Title: BP2452, UPF0246 protein BP2452 in Bordetella pertussis

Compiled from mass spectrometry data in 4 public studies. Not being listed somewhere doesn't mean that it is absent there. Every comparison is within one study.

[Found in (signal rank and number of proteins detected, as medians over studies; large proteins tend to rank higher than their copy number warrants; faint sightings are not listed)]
- cultured cells: #490 of 1500 (3 studies, 130 to 800)

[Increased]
- iron-depleted vs iron-replete medium, wild type [Bordetella pertussis Tohama I cultured in Steiner-Scholte medium]: 7.8× (n=4)
- iron-depleted vs iron-replete medium, hfq mutant [Bordetella pertussis Tohama I cultured in Steiner-Scholte medium]: 1.9× (n=4)

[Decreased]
- hfq deletion vs wild type, both in iron-depleted medium [Bordetella pertussis Tohama I cultured in Steiner-Scholte medium]: 3.8× (n=4)